**Redoxin domain-containing protein (PRDX5), Canis lupus**

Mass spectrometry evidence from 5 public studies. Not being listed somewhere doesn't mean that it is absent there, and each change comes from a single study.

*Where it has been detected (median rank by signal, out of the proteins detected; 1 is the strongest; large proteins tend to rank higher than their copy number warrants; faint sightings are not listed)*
* endothelial colony-forming cells: no. 700 of 7200 (1 study)
* MDCK cells (Canis lupus familiaris with Influenza A virus): no. 590 of 1300 (1 study)
* SI-6 cells (Canis lupus familiaris with Influenza A virus): no. 600 of 1300 (1 study)

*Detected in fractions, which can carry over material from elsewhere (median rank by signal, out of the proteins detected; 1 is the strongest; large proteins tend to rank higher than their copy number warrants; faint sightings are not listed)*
* cerebrospinal fluid, SEC fraction 4: no. 270 of 1100 (1 study)
* cerebrospinal fluid, extracellular vesicles: no. 360 of 1300 (1 study)
* distal colon, mucus: no. 630 of 3600 (1 study)
* proximal colon, mucus: no. 610 of 3200 (1 study)
* cecum, mucus: no. 660 of 2700 (1 study)
* jejunum, mucus: no. 870 of 3500 (1 study)
* duodenum, mucus: no. 920 of 3300 (1 study)

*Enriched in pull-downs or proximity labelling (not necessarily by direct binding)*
* Pals1-APEX2-EGFP (0 min) vs NES-APEX2 control [streptavidin pull-downs of APEX2 proximity-labelled proteins from MDCK-II cells]: 2.2× (n=4)